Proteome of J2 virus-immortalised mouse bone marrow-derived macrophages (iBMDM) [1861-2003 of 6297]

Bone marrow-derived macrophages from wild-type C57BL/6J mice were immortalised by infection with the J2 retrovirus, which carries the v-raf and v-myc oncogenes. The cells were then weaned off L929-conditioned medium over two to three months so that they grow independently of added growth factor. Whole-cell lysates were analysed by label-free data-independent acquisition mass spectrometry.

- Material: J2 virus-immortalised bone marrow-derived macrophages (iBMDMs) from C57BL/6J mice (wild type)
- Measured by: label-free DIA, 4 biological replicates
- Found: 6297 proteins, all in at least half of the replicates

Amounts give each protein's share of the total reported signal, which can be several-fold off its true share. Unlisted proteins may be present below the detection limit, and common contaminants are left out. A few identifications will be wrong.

rank	gene name	description	share (ppm)
1861	Noc4l	Nucleolar complex protein 4 homolog	56
1862	Casp1	Caspase-1	56
1863	Dynlrb1	Dynein light chain roadblock-type 1	56
1864	Zmpste24	CAAX prenyl protease 1 homolog	56
1865	Nit2	Omega-amidase NIT2	56
1866	Dnajc19	Mitochondrial import inner membrane translocase subunit TIM14	56
1867	Cope	Coatomer subunit epsilon	56
1868	Uqcc2	Ubiquinol-cytochrome c reductase complex assembly factor 2	56
1869	Ubl4a	Ubiquitin-like protein 4A	56
1870	Ndufa11	NADH dehydrogenase [ubiquinone] 1 alpha subcomplex subunit 11	56
1871	Morf4l2	Mortality factor 4-like protein 2	56
1872	Trappc3	Trafficking protein particle complex subunit 3	56
1873	Pbk	Lymphokine-activated killer T-cell-originated protein kinase	56
1874	Hmgb3	High mobility group protein B3	56
1875	Gsdmd	Gasdermin-D	56
1876	Dnajc11	DnaJ homolog subfamily C member 11	56
1877	Spag9	C-Jun-amino-terminal kinase-interacting protein 4	56
1878	Ddx56	Probable ATP-dependent RNA helicase DDX56	56
1879	Fkbp5	Peptidyl-prolyl cis-trans isomerase FKBP5	56
1880	Slc25a10	Mitochondrial dicarboxylate carrier	56
1881	Commd2	COMM domain-containing protein 2	56
1882	Hmga2	High mobility group protein HMGI-C	56
1883	Vwa8	von Willebrand factor A domain-containing protein 8	56
1884	Nadk	NAD kinase	56
1885	Rexo2	Oligoribonuclease, mitochondrial	56
1886	Otud4	OTU domain-containing protein 4	56
1887	Nol11	Nucleolar protein 11	55
1888	Ddx20	Probable ATP-dependent RNA helicase DDX20	55
1889	Fxr1	RNA-binding protein FXR1	55
1890	Dennd4c	DENN domain-containing protein 4C	55
1891	Kgd4	Alpha-ketoglutarate dehydrogenase component 4	55
1892	Ilk	Scaffold protein ILK	55
1893	Gdpd1	Lysophospholipase D GDPD1	55
1894	Tma7	Translation machinery-associated protein 7	55
1895	Pam16	Mitochondrial import inner membrane translocase subunit TIM16	55
1896	Rtn3	Reticulon-3	55
1897	Ahcyl1	S-adenosylhomocysteine hydrolase-like protein 1	55
1898	Mphosph10	U3 small nucleolar ribonucleoprotein protein MPP10	55
1899	Mrps33	Small ribosomal subunit protein mS33	55
1900	Igf2bp3	Insulin-like growth factor 2 mRNA-binding protein 3	55
1901	Naa20	N-alpha-acetyltransferase 20	55
1902	Nubp2	Cytosolic Fe-S cluster assembly factor NUBP2	55
1903	Aatf	Protein AATF	55
1904	Emc6	ER membrane protein complex subunit 6	55
1905	Acp2	Lysosomal acid phosphatase	55
1906	Pus1	Pseudouridylate synthase 1 homolog	55
1907	Ppp1r18	Phostensin	55
1908	Tpd52l2	Tumor protein D54	55
1909	Pacsin2	Protein kinase C and casein kinase substrate in neurons protein 2	55
1910	Ppig	Peptidyl-prolyl cis-trans isomerase G	55
1911	Ube2z	Ubiquitin-conjugating enzyme E2 Z	55
1912	Cops2	COP9 signalosome complex subunit 2	55
1913	Dhdh	Trans-1,2-dihydrobenzene-1,2-diol dehydrogenase	55
1914	Vps16	Vacuolar protein sorting-associated protein 16 homolog	54
1915	Mrpl30	Large ribosomal subunit protein uL30m	54
1916	Necap1	Adaptin ear-binding coat-associated protein 1	54
1917	Thoc3	THO complex subunit 3	54
1918	Supt4h1a/Supt4h1b	Transcription elongation factor SPT4-A	54
1919	Pus7	Pseudouridylate synthase 7 homolog	54
1920	Faf1	FAS-associated factor 1	54
1921	Gatad2a	Transcriptional repressor p66 alpha	54
1922	Ctbp2	C-terminal-binding protein 2	54
1923	Dnmt3a	DNA (cytosine-5)-methyltransferase 3A	54
1924	Eif1ad	Probable RNA-binding protein EIF1AD	54
1925	Slc16a1	Monocarboxylate transporter 1	54
1926	Hspbp1	Hsp70-binding protein 1	54
1927	Eif2b5	Translation initiation factor eIF2B subunit epsilon	53
1928	Pak3/Pak2	Serine/threonine-protein kinase PAK 3	53
1929	Sltm	SAFB-like transcription modulator	53
1930	Znf622	Cytoplasmic 60S subunit biogenesis factor ZNF622	53
1931	Sec63	Translocation protein SEC63 homolog	53
1932	Ptrh2	Peptidyl-tRNA hydrolase 2, mitochondrial	53
1933	Rp2	Protein XRP2	53
1934	Thyn1	Thymocyte nuclear protein 1	53
1935	Cdc73	Parafibromin	53
1936	Smarca4	SWI/SNF-related matrix-associated actin-dependent regulator of chromatin subfamily A member 4	53
1937	Pitpna	Phosphatidylinositol transfer protein alpha isoform	53
1938	Ube3a	Ubiquitin-protein ligase E3A	53
1939	Klhdc4	Kelch domain-containing protein 4	53
1940	Zc3h11a	Zinc finger CCCH domain-containing protein 11A	53
1941	Efl1	Elongation factor-like GTPase 1	53
1942	Ubr4	E3 ubiquitin-protein ligase UBR4	53
1943	Ddx24	ATP-dependent RNA helicase DDX24	53
1944	Map4	Microtubule-associated protein 4	52
1945	Mrpl37	Large ribosomal subunit protein mL37	52
1946	Ciao2a	Cytosolic iron-sulfur assembly component 2A	52
1947	Exosc4	Exosome complex component RRP41	52
1948	Mrps18b	Small ribosomal subunit protein mS40	52
1949	Bcat1	Branched-chain-amino-acid aminotransferase, cytosolic	52
1950	Pum3	Pumilio homolog 3	52
1951	Cd2ap	CD2-associated protein	52
1952	Dnm2	Dynamin-2	52
1953	Gsk3b	Glycogen synthase kinase-3 beta	52
1954	Glrx	Glutaredoxin-1	52
1955	Mmgt1	ER membrane protein complex subunit 5	52
1956	Cul5	Cullin-5	52
1957	Pals2	Protein PALS2	52
1958	Bcl2l13	Bcl-2-like protein 13	52
1959	Ndufs6	NADH dehydrogenase [ubiquinone] iron-sulfur protein 6, mitochondrial	52
1960	Tnpo3	Transportin-3	51
1961	Q91V76	Ester hydrolase C11orf54 homolog	51
1962	Ccdc43	Coiled-coil domain-containing protein 43	51
1963	Nol10	Nucleolar protein 10	51
1964	Czib	CXXC motif containing zinc binding protein	51
1965	Rars2	Probable arginine--tRNA ligase, mitochondrial	51
1966	Glmp	Glycosylated lysosomal membrane protein	51
1967	Ltv1	Protein LTV1 homolog	51
1968	Sumf2	Inactive C-alpha-formylglycine-generating enzyme 2	51
1969	Fmr1	Fragile X messenger ribonucleoprotein 1	51
1970	Cpsf3	Cleavage and polyadenylation specificity factor subunit 3	51
1971	Uba6	Ubiquitin-like modifier-activating enzyme 6	51
1972	Dad1	Dolichyl-diphosphooligosaccharide--protein glycosyltransferase subunit DAD1	51
1973	Rrp1	Ribosomal RNA processing protein 1 homolog A	51
1974	Serf2	Small EDRK-rich factor 2	51
1975	Hdac2	Histone deacetylase 2	51
1976	Ostc	Oligosaccharyltransferase complex subunit OSTC	51
1977	Selenbp1	Methanethiol oxidase	51
1978	Xpo5	Exportin-5	51
1979	Wdr81	WD repeat-containing protein 81	51
1980	Smarcc2	SWI/SNF complex subunit SMARCC2	51
1981	Eef1akmt1	EEF1A lysine methyltransferase 1	51
1982	Hmgcs1	Hydroxymethylglutaryl-CoA synthase, cytoplasmic	51
1983	Bid	BH3-interacting domain death agonist	51
1984	Hdgfl2	Hepatoma-derived growth factor-related protein 2	51
1985	Opa1	Dynamin-like GTPase OPA1, mitochondrial	51
1986	Cebpb	CCAAT/enhancer-binding protein beta	51
1987	Cyb5r1	NADH-cytochrome b5 reductase 1	51
1988	Pds5b	Sister chromatid cohesion protein PDS5 homolog B	51
1989	Cnpy3	Protein canopy homolog 3	51
1990	Ppp6r1	Serine/threonine-protein phosphatase 6 regulatory subunit 1	50
1991	Erlin2	Erlin-2	50
1992	Igf2r	Cation-independent mannose-6-phosphate receptor	50
1993	Trmt6	tRNA (adenine(58)-N(1))-methyltransferase non-catalytic subunit TRM6	50
1994	Mrpl16	Large ribosomal subunit protein uL16m	50
1995	Man2b1	Lysosomal alpha-mannosidase	50
1996	Aqr	RNA helicase aquarius	50
1997	Pla2g15	Lysosomal phospholipase A and acyltransferase	50
1998	Bdh1	D-beta-hydroxybutyrate dehydrogenase, mitochondrial	50
1999	Plxnb2	Plexin-B2	50
2000	Dcaf8	DDB1- and CUL4-associated factor 8	50
2001	Tmx3	Protein disulfide-isomerase TMX3	50
2002	Mrpl18	Large ribosomal subunit protein uL18m	50
2003	Iscu	Iron-sulfur cluster assembly enzyme ISCU	50